aplp2, Amyloid beta (A4) precursor-like protein 2, Danio rerio

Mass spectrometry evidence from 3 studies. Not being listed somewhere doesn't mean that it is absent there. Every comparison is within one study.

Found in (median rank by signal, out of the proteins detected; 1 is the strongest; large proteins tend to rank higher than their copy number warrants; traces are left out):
  PAC2 cells; rank 2800 of 6400 (1 study)
  larval trunk; rank 3600 of 6800 (1 study)
  ventricle; rank 3300 of 5000 (1 study)
  atrium; rank 3600 of 5300 (1 study)

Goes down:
  zebrafish PAC2 embryonic cell line cultured cells | day 28 (late stationary phase) vs day 4 (early exponential phase) | 1.6-fold (n=3)
  zebrafish PAC2 embryonic cell line cultured cells | day 18 (early stationary phase) vs day 7 (mid-exponential phase) | 1.8-fold (n=3)